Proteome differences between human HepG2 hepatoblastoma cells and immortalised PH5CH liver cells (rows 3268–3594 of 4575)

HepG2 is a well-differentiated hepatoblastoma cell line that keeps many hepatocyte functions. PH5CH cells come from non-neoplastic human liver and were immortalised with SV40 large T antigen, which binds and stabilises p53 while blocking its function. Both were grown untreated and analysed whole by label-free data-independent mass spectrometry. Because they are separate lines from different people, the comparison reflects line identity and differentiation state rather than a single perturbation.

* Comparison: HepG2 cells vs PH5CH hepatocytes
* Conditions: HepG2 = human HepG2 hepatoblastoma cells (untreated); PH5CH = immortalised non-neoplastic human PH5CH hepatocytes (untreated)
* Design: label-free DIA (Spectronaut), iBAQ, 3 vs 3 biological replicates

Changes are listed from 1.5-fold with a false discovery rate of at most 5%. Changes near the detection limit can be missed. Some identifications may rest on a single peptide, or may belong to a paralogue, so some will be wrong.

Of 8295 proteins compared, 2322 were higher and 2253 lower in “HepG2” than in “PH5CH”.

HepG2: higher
gene	protein name	factor	replicates agreeing
EEFSEC	Selenocysteine-specific elongation factor	2×	3/3
HSD17B11	Estradiol 17-beta-dehydrogenase 11	2×	3/3
PIN4	Peptidyl-prolyl cis-trans isomerase NIMA-interacting 4	2×	3/3
BPHL	Serine hydrolase BPHL	2×	3/3
NDRG2	Protein NDRG2	2×	3/3
TRMT11	tRNA (guanine(10)-N(2))-methyltransferase TRMT11	2×	3/3
ISCU	Iron-sulfur cluster assembly enzyme ISCU	2×	3/3
SCML4	Sex comb on midleg-like protein 4	2×	3/3
SHFL	Shiftless antiviral inhibitor of ribosomal frameshifting protein	2×	3/3
RPN1	Dolichyl-diphosphooligosaccharide--protein glycosyltransferase subunit 1	2×	3/3
UQCRC1	Cytochrome b-c1 complex subunit 1, mitochondrial	2×	3/3
PTCD1	Pentatricopeptide repeat-containing protein 1, mitochondrial	2×	3/3
PNPLA2	Patatin-like phospholipase domain-containing protein 2	2×	3/3
KYAT3	Kynurenine--oxoglutarate transaminase 3	2×	3/3
KDM4B	Lysine-specific demethylase 4B	2×	3/3
DNPH1	5-hydroxymethyl-dUMP N-hydrolase	2×	3/3
GLS	Glutaminase kidney isoform, mitochondrial	2×	3/3
ULK3	Serine/threonine-protein kinase ULK3	2×	3/3
FASTKD2	FAST kinase domain-containing protein 2, mitochondrial	2×	3/3
ABCC1	Multidrug resistance-associated protein 1	2×	3/3
YARS1	Tyrosine--tRNA ligase, cytoplasmic	2×	3/3
TACO1	Translational activator of cytochrome c oxidase 1	2×	3/3
MOB4	MOB-like protein phocein	2×	3/3
CYP24A1	1,25-dihydroxyvitamin D(3) 24-hydroxylase, mitochondrial	2×	3/3
MRPS35	Small ribosomal subunit protein mS35	2×	3/3
CRADD	Death domain-containing protein CRADD	2×	3/3
TSPAN9	Tetraspanin-9	2×	3/3
VPS33B	Vacuolar protein sorting-associated protein 33B	2×	3/3
BCL2L2	Bcl-2-like protein 2	2×	3/3
ISG20	Interferon-stimulated gene 20 kDa protein	2×	3/3
DCAF5	DDB1- and CUL4-associated factor 5	2×	3/3
NUDT4	Diphosphoinositol polyphosphate phosphohydrolase 2	2×	3/3
CTSD	Cathepsin D	1.9×	3/3
SRPRB	Signal recognition particle receptor subunit beta	1.9×	3/3
MRPL33	Large ribosomal subunit protein bL33m	1.9×	3/3
SLC25A30	Kidney mitochondrial carrier protein 1	1.9×	3/3
MAP2K6	Dual specificity mitogen-activated protein kinase kinase 6	1.9×	3/3
CASP4	Caspase-4	1.9×	3/3
MT-ATP6	ATP synthase F(0) complex subunit a	1.9×	3/3
GALNT1	Polypeptide N-acetylgalactosaminyltransferase 1	1.9×	3/3
MFN2	Mitofusin-2	1.9×	3/3
GSTO1	Glutathione S-transferase omega-1	1.9×	3/3
SEC61G	Protein transport protein Sec61 subunit gamma	1.9×	3/3
CTPS2	CTP synthase 2	1.9×	3/3
PPCS	Phosphopantothenate--cysteine ligase	1.9×	3/3
FNBP1L	Formin-binding protein 1-like	1.9×	3/3
IKBIP	Inhibitor of nuclear factor kappa-B kinase-interacting protein	1.9×	3/3
PMM1	Phosphomannomutase 1	1.9×	3/3
DHRS7	Dehydrogenase/reductase SDR family member 7	1.9×	3/3
SNTB2	Beta-2-syntrophin	1.9×	3/3
MGA	MAX gene-associated protein	1.9×	3/3
TMEM222	Transmembrane protein 222	1.9×	3/3
PRXL2B	Prostamide/prostaglandin F synthase	1.9×	3/3
HADH	Hydroxyacyl-coenzyme A dehydrogenase, mitochondrial	1.9×	3/3
HK2	Hexokinase-2	1.9×	3/3
FBL	rRNA 2'-O-methyltransferase fibrillarin	1.9×	3/3
MRPL4	Large ribosomal subunit protein uL4m	1.9×	3/3
CDKN1B	Cyclin-dependent kinase inhibitor 1B	1.9×	3/3
MCAT	Malonyl-CoA-acyl carrier protein transacylase, mitochondrial	1.9×	3/3
TEAD3	Transcriptional enhancer factor TEF-5	1.9×	3/3
KDM5A	Lysine-specific demethylase 5A	1.9×	3/3
GCFC2	Intron Large complex component GCFC2	1.9×	3/3
PRDX6	Peroxiredoxin-6	1.9×	3/3
PAFAH1B2	Platelet-activating factor acetylhydrolase IB subunit alpha2	1.9×	3/3
MTHFD1L	Monofunctional C1-tetrahydrofolate synthase, mitochondrial	1.9×	3/3
PRPSAP1	Phosphoribosyl pyrophosphate synthase-associated protein 1	1.9×	3/3
GNPNAT1	Glucosamine 6-phosphate N-acetyltransferase	1.9×	3/3
TMED3	Transmembrane emp24 domain-containing protein 3	1.9×	3/3
NUP210	Nuclear pore membrane glycoprotein 210	1.9×	3/3
DNAI4	Dynein axonemal intermediate chain 4	1.9×	3/3
ZNF830	Zinc finger protein 830	1.9×	3/3
UBE4A	Ubiquitin conjugation factor E4 A	1.9×	3/3
NIP7	60S ribosome subunit biogenesis protein NIP7 homolog	1.9×	3/3
DDAH1	N(G),N(G)-dimethylarginine dimethylaminohydrolase 1	1.9×	3/3
TMEM131	Transmembrane protein 131	1.9×	3/3
LRRC8D	Volume-regulated anion channel subunit LRRC8D	1.9×	3/3
SRP54	Signal recognition particle subunit SRP54	1.9×	3/3
IARS2	Isoleucine--tRNA ligase, mitochondrial	1.9×	3/3
TMEM63B	Mechanosensitive cation channel TMEM63B	1.9×	3/3
PHLDB3	Pleckstrin homology-like domain family B member 3	1.9×	3/3
TSEN54	tRNA-splicing endonuclease subunit Sen54	1.9×	3/3
SPG11	Spatacsin	1.9×	3/3
TDRP	Testis development-related protein	1.9×	3/3
PNP	Purine nucleoside phosphorylase	1.9×	3/3
OLA1	Obg-like ATPase 1	1.9×	3/3
BCAM	Basal cell adhesion molecule	1.9×	3/3
PCM1	Pericentriolar material 1 protein	1.9×	3/3
TPMT	Thiopurine S-methyltransferase	1.9×	3/3
TTC33	Tetratricopeptide repeat protein 33	1.9×	3/3
AGK	Acylglycerol kinase, mitochondrial	1.9×	3/3
NDUFA4	Cytochrome c oxidase subunit NDUFA4	1.9×	3/3
CHEK1	Serine/threonine-protein kinase Chk1	1.9×	3/3
LAP3	Cytosol aminopeptidase	1.9×	3/3
CHKA	Choline kinase alpha	1.9×	3/3
MESD	LRP chaperone MESD	1.9×	3/3
USP36	Ubiquitin carboxyl-terminal hydrolase 36	1.9×	3/3
ATL2	Atlastin-2	1.9×	3/3
C1GALT1	Glycoprotein-N-acetylgalactosamine 3-beta-galactosyltransferase 1	1.9×	3/3
DERA	Deoxyribose-phosphate aldolase	1.9×	3/3
TP53I3	Quinone oxidoreductase PIG3	1.9×	3/3
DDT	D-dopachrome decarboxylase	1.9×	3/3
PTCD3	Small ribosomal subunit protein mS39	1.9×	3/3
UTP4	U3 small nucleolar RNA-associated protein 4 homolog	1.9×	3/3
TRMU	Mitochondrial tRNA-specific 2-thiouridylase 1	1.9×	3/3
HSPE1	10 kDa heat shock protein, mitochondrial	1.9×	3/3
ERLIN2	Erlin-2	1.9×	3/3
SRPRA	Signal recognition particle receptor subunit alpha	1.9×	3/3
POLR3B	DNA-directed RNA polymerase III subunit RPC2	1.9×	3/3
NOL11	Nucleolar protein 11	1.9×	3/3
NFS1	Cysteine desulfurase	1.9×	3/3
POGLUT3	Protein O-glucosyltransferase 3	1.9×	3/3
DDHD1	Phospholipase DDHD1	1.9×	3/3
GCAT	2-amino-3-ketobutyrate coenzyme A ligase, mitochondrial	1.9×	3/3
ESD	S-formylglutathione hydrolase	1.9×	3/3
NOP56	Nucleolar protein 56	1.9×	3/3
OGFOD2	2-oxoglutarate and iron-dependent oxygenase domain-containing protein 2	1.9×	3/3
LMAN2L	VIP36-like protein	1.9×	3/3
PPP1R12B	Protein phosphatase 1 regulatory subunit 12B	1.9×	3/3
PIK3CB	Phosphatidylinositol 4,5-bisphosphate 3-kinase catalytic subunit beta isoform	1.9×	3/3
LAD1	Ladinin-1	1.9×	3/3
SLC38A2	Sodium-coupled neutral amino acid symporter 2	1.9×	3/3
LLPH	Protein LLP homolog	1.9×	3/3
RPL7L1	Ribosomal protein uL30-like	1.9×	3/3
MGAT1	Alpha-1,3-mannosyl-glycoprotein 2-beta-N-acetylglucosaminyltransferase	1.9×	3/3
WDR48	WD repeat-containing protein 48	1.9×	3/3
RAD17	Cell cycle checkpoint protein RAD17	1.9×	3/3
ARHGAP5	Rho GTPase-activating protein 5	1.9×	3/3
SUCLG1	Succinate--CoA ligase [ADP/GDP-forming] subunit alpha, mitochondrial	1.9×	3/3
CPT2	Carnitine O-palmitoyltransferase 2, mitochondrial	1.9×	3/3
NADK2	NAD kinase 2, mitochondrial	1.9×	3/3
TTLL12	Tubulin--tyrosine ligase-like protein 12	1.9×	3/3
LYRM2	LYR motif-containing protein 2	1.9×	3/3
NOL6	Nucleolar protein 6	1.9×	3/3
TBCEL	Tubulin-specific chaperone cofactor E-like protein	1.9×	3/3
HDLBP	Vigilin	1.9×	3/3
EPHB4	Ephrin type-B receptor 4	1.9×	3/3
POFUT2	GDP-fucose protein O-fucosyltransferase 2	1.9×	3/3
HINT3	Adenosine 5'-monophosphoramidase HINT3	1.9×	3/3
FCF1	rRNA-processing protein FCF1 homolog	1.9×	3/3
TUBB8	Tubulin beta-8 chain	1.9×	3/3
WDR3	WD repeat-containing protein 3	1.9×	3/3
WDR45B	WD repeat domain phosphoinositide-interacting protein 3	1.9×	3/3
GAN	Gigaxonin	1.9×	3/3
AMZ2	Archaemetzincin-2	1.9×	3/3
LRP1	Prolow-density lipoprotein receptor-related protein 1	1.9×	3/3
PRKCD	Protein kinase C delta type	1.9×	3/3
AP3D1	AP-3 complex subunit delta-1	1.9×	3/3
VDAC1	Non-selective voltage-gated ion channel VDAC1	1.9×	3/3
DCUN1D3	DCN1-like protein 3	1.9×	3/3
MED18	Mediator of RNA polymerase II transcription subunit 18	1.9×	3/3
NUDT3	Diphosphoinositol polyphosphate phosphohydrolase 1	1.9×	3/3
MRPL14	Large ribosomal subunit protein uL14m	1.9×	3/3
NOC4L	Nucleolar complex protein 4 homolog	1.9×	3/3
NUDT19	Acyl-coenzyme A diphosphatase NUDT19	1.9×	3/3
GSPT2	Eukaryotic peptide chain release factor GTP-binding subunit ERF3B	1.9×	3/3
ANKRD44	Serine/threonine-protein phosphatase 6 regulatory ankyrin repeat subunit B	1.8×	3/3
POLB	DNA polymerase beta	1.8×	3/3
TIMM13	Mitochondrial import inner membrane translocase subunit Tim13	1.8×	3/3
PGS1	CDP-diacylglycerol--glycerol-3-phosphate 3-phosphatidyltransferase, mitochondrial	1.8×	3/3
SLC16A1	Monocarboxylate transporter 1	1.8×	3/3
ZNF444	Zinc finger protein 444	1.8×	3/3
HDDC2	5'-deoxynucleotidase HDDC2	1.8×	3/3
BMS1	Ribosome biogenesis protein BMS1 homolog	1.8×	3/3

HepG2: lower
symbol	protein	factor	replicates agreeing
DOCK5	Dedicator of cytokinesis protein 5	2×	3/3
NAA10	N-alpha-acetyltransferase 10	2×	3/3
CDC42EP4	Cdc42 effector protein 4	2×	3/3
TBL1XR1	F-box-like/WD repeat-containing protein TBL1XR1	2×	3/3
BRD2	Bromodomain-containing protein 2	2×	3/3
RHOG	Rho-related GTP-binding protein RhoG	2×	3/3
TCEAL4	Transcription elongation factor A protein-like 4	2×	3/3
PPP2R5B	Serine/threonine-protein phosphatase 2A 56 kDa regulatory subunit beta isoform	2×	3/3
GATAD1	GATA zinc finger domain-containing protein 1	1.9×	3/3
PRKD3	Serine/threonine-protein kinase D3	1.9×	3/3
SNX8	Sorting nexin-8	1.9×	3/3
NME4	Nucleoside diphosphate kinase, mitochondrial	1.9×	3/3
WASHC2A	WASH complex subunit 2A	1.9×	3/3
SEPTIN7	Septin-7	1.9×	3/3
ABCB4	Phosphatidylcholine translocator ABCB4	1.9×	3/3
PIH1D1	PIH1 domain-containing protein 1	1.9×	3/3
TRPT1	tRNA 2'-phosphotransferase 1	1.9×	3/3
TRIM65	E3 ubiquitin-protein ligase TRIM65	1.9×	3/3
RAB12	Ras-related protein Rab-12	1.9×	3/3
MED19	Mediator of RNA polymerase II transcription subunit 19	1.9×	3/3
RAI14	Ankycorbin	1.9×	3/3
ABCA13	ATP-binding cassette sub-family A member 13	1.9×	3/3
STX2	Syntaxin-2	1.9×	3/3
SNAPC2	snRNA-activating protein complex subunit 2	1.9×	3/3
PAK4	Serine/threonine-protein kinase PAK 4	1.9×	3/3
RPAP3	RNA polymerase II-associated protein 3	1.9×	3/3
TMEM9	Proton-transporting V-type ATPase complex assembly regulator TMEM9	1.9×	3/3
ZNG1B	Zinc-regulated GTPase metalloprotein activator 1B	1.9×	3/3
ANKRD27	Ankyrin repeat domain-containing protein 27	1.9×	3/3
CDH2	Cadherin-2	1.9×	3/3
INPP5B	Type II inositol 1,4,5-trisphosphate 5-phosphatase	1.9×	3/3
SPIN1	Spindlin-1	1.9×	3/3
FAM193A	Protein FAM193A	1.9×	3/3
NMT2	Glycylpeptide N-tetradecanoyltransferase 2	1.9×	3/3
MEPCE	7SK snRNA methylphosphate capping enzyme	1.9×	3/3
DNM2	Dynamin-2	1.9×	3/3
LIMD1	LIM domain-containing protein 1	1.9×	3/3
SNAPC4	snRNA-activating protein complex subunit 4	1.9×	3/3
LDB1	LIM domain-binding protein 1	1.9×	3/3
FAM114A2	Protein FAM114A2	1.9×	3/3
SP4	Transcription factor Sp4	1.9×	3/3
BRCA1	Breast cancer type 1 susceptibility protein	1.9×	3/3
YWHAH	14-3-3 protein eta	1.9×	3/3
GPS2	G protein pathway suppressor 2	1.9×	3/3
LSM1	U6 snRNA-associated Sm-like protein LSm1	1.9×	3/3
CALCOCO1	Calcium-binding and coiled-coil domain-containing protein 1	1.9×	3/3
PMS2	Mismatch repair endonuclease PMS2	1.9×	3/3
RABEP2	Rab GTPase-binding effector protein 2	1.9×	3/3
DYRK1A	Dual specificity tyrosine-phosphorylation-regulated kinase 1A	1.9×	3/3
TOP2A	DNA topoisomerase 2-alpha	1.9×	3/3
NRDC	Nardilysin	1.9×	3/3
FYCO1	FYVE and coiled-coil domain-containing protein 1	1.9×	3/3
NXN	Nucleoredoxin	1.9×	3/3
ETFDH	Electron transfer flavoprotein-ubiquinone oxidoreductase, mitochondrial	1.9×	3/3
CARMIL1	F-actin-uncapping protein LRRC16A	1.9×	3/3
GNAI2	Guanine nucleotide-binding protein G(i) subunit alpha-2	1.9×	3/3
CDC73	Parafibromin	1.9×	3/3
DEK	Protein DEK	1.9×	3/3
PPP3R1	Calcineurin subunit B type 1	1.9×	3/3
CHAF1A	Chromatin assembly factor 1 subunit A	1.9×	3/3
SIRPA	Tyrosine-protein phosphatase non-receptor type substrate 1	1.9×	3/3
RTF1	RNA polymerase-associated protein RTF1 homolog	1.9×	3/3
RANGAP1	Ran GTPase-activating protein 1	1.9×	3/3
PPP1CA	Serine/threonine-protein phosphatase PP1-alpha catalytic subunit	1.9×	3/3
ERCC4	DNA repair endonuclease XPF	1.9×	3/3
UQCRH	Cytochrome b-c1 complex subunit 6, mitochondrial	1.9×	3/3
ELP4	Elongator complex protein 4	1.9×	3/3
DPCD	Protein DPCD	1.9×	3/3
KIAA1143	Uncharacterized protein KIAA1143	1.9×	3/3
GMEB2	Glucocorticoid modulatory element-binding protein 2	1.9×	3/3
PDLIM2	PDZ and LIM domain protein 2	1.9×	3/3
TCF25	Ribosome quality control complex subunit TCF25	1.9×	3/3
EIF4G3	Eukaryotic translation initiation factor 4 gamma 3	1.9×	3/3
ARPC5	Actin-related protein 2/3 complex subunit 5	1.9×	3/3
ATG2B	Autophagy-related protein 2 homolog B	1.9×	3/3
RAB28	Ras-related protein Rab-28	1.9×	3/3
FBXO5	F-box only protein 5	1.9×	3/3
VPS37B	Vacuolar protein sorting-associated protein 37B	1.9×	3/3
FERMT2	Fermitin family homolog 2	1.9×	3/3
ATP2B4	Plasma membrane calcium-transporting ATPase 4	1.9×	3/3
SPTLC2	Serine palmitoyltransferase 2	1.9×	3/3
SMARCC2	SWI/SNF complex subunit SMARCC2	1.9×	3/3
IRGQ	Immunity-related GTPase family Q protein	1.9×	3/3
RFC4	Replication factor C subunit 4	1.9×	3/3
ELF2	ETS-related transcription factor Elf-2	1.9×	3/3
METTL2B	tRNA N(3)-cytidine methyltransferase METTL2B	1.9×	3/3
ZNF732	Zinc finger protein 732	1.9×	3/3
PAIP1	Polyadenylate-binding protein-interacting protein 1	1.9×	3/3
NEK1	Serine/threonine-protein kinase Nek1	1.9×	3/3
LRRC8E	Volume-regulated anion channel subunit LRRC8E	1.9×	3/3
NAT1	Arylamine N-acetyltransferase 1	1.9×	3/3
FKBP4	Peptidyl-prolyl cis-trans isomerase FKBP4	1.9×	3/3
TAF5L	TAF5-like RNA polymerase II p300/CBP-associated factor-associated factor 65 kDa subunit 5L	1.9×	3/3
FAM3A	Protein FAM3A	1.9×	3/3
OTULIN	Ubiquitin thioesterase otulin	1.9×	3/3
EIF5A2	Eukaryotic translation initiation factor 5A-2	1.9×	3/3
SHCBP1	SHC SH2 domain-binding protein 1	1.9×	3/3
NR2C2	Nuclear receptor subfamily 2 group C member 2	1.9×	3/3
RIPK1	Receptor-interacting serine/threonine-protein kinase 1	1.9×	3/3
PSMC3IP	Homologous-pairing protein 2 homolog	1.9×	3/3
GORAB	RAB6-interacting golgin	1.9×	3/3
TTF2	Transcription termination factor 2	1.9×	3/3
EIF2A	Eukaryotic translation initiation factor 2A	1.9×	3/3
UBR7	Putative E3 ubiquitin-protein ligase UBR7	1.9×	3/3
SF3B5	Splicing factor 3B subunit 5	1.9×	3/3
IGBP1	Immunoglobulin-binding protein 1	1.9×	3/3
KMT2C	Histone-lysine N-methyltransferase 2C	1.9×	3/3
RNF25	E3 ubiquitin-protein ligase RNF25	1.9×	3/3
VAPB	Vesicle-associated membrane protein-associated protein B/C	1.9×	3/3
MBOAT7	Membrane-bound acylglycerophosphatidylinositol O-acyltransferase MBOAT7	1.9×	3/3
TRAFD1	TRAF-type zinc finger domain-containing protein 1	1.9×	3/3
VMA21	Vacuolar ATPase assembly integral membrane protein VMA21	1.9×	3/3
DBI	Acyl-CoA-binding protein	1.9×	3/3
SMG9	Nonsense-mediated mRNA decay factor SMG9	1.9×	3/3
TBC1D7	TBC1 domain family member 7	1.9×	3/3
TMED8	Protein TMED8	1.9×	3/3
CDKN1A	Cyclin-dependent kinase inhibitor 1	1.9×	3/3
KLHDC4	Kelch domain-containing protein 4	1.9×	3/3
PCLAF	PCNA-associated factor	1.9×	3/3
TIPRL	TIP41-like protein	1.9×	3/3
RABGEF1	Rab5 GDP/GTP exchange factor	1.9×	3/3
MINK1	Misshapen-like kinase 1	1.9×	3/3
DAPK1	Death-associated protein kinase 1	1.9×	3/3
L3HYPDH	Trans-3-hydroxy-L-proline dehydratase	1.9×	3/3
CEP85	Centrosomal protein of 85 kDa	1.9×	3/3
NASP	Nuclear autoantigenic sperm protein	1.9×	3/3
THG1L	Probable tRNA(His) guanylyltransferase	1.9×	3/3
SNAP23	Synaptosomal-associated protein 23	1.9×	3/3
C6orf89	Bombesin receptor-activated protein C6orf89	1.9×	3/3
RAD51C	DNA repair protein RAD51 homolog 3	1.9×	3/3
TBC1D15	TBC1 domain family member 15	1.9×	3/3
FOXK1	Forkhead box protein K1	1.9×	3/3
MVP	Major vault protein	1.9×	3/3
AMD1	S-adenosylmethionine decarboxylase proenzyme	1.9×	3/3
NCK2	Cytoplasmic protein NCK2	1.8×	3/3
TEAD1	Transcriptional enhancer factor TEF-1	1.8×	3/3
RSU1	Ras suppressor protein 1	1.8×	3/3
PLAA	Phospholipase A-2-activating protein	1.8×	3/3
ZCCHC4	rRNA N(6)-adenosine-methyltransferase ZCCHC4	1.8×	3/3
TMEM106B	Transmembrane protein 106B	1.8×	3/3
USP16	Ubiquitin carboxyl-terminal hydrolase 16	1.8×	3/3
TOR3A	Torsin-3A	1.8×	3/3
LUZP1	Leucine zipper protein 1	1.8×	3/3
OBI1	ORC ubiquitin ligase 1	1.8×	3/3
PEA15	Astrocytic phosphoprotein PEA-15	1.8×	3/3
NAA38	N-alpha-acetyltransferase 38, NatC auxiliary subunit	1.8×	3/3
MAT2A	S-adenosylmethionine synthase isoform type-2	1.8×	3/3
RAC3	Ras-related C3 botulinum toxin substrate 3	1.8×	3/3
ZDHHC5	Palmitoyltransferase ZDHHC5	1.8×	3/3
RUNDC1	RUN domain-containing protein 1	1.8×	2/2
UBXN1	UBX domain-containing protein 1	1.8×	3/3
IMPDH1	Inosine-5'-monophosphate dehydrogenase 1	1.8×	3/3
CCDC85C	Coiled-coil domain-containing protein 85C	1.8×	3/3
TRAM1	Translocating chain-associated membrane protein 1	1.8×	3/3
PI4K2A	Phosphatidylinositol 4-kinase type 2-alpha	1.8×	3/3
FKBP9	Peptidyl-prolyl cis-trans isomerase FKBP9	1.8×	3/3
HLTF	Helicase-like transcription factor	1.8×	3/3
GYG1	Glycogenin-1	1.8×	3/3
CUL4B	Cullin-4B	1.8×	3/3
TPD52	Tumor protein D52	1.8×	3/3
SEC16B	Protein transport protein Sec16B	1.8×	3/3
URB2	Unhealthy ribosome biogenesis protein 2 homolog	1.8×	3/3
DNAJC21	DnaJ homolog subfamily C member 21	1.8×	3/3
RALBP1	RalA-binding protein 1	1.8×	3/3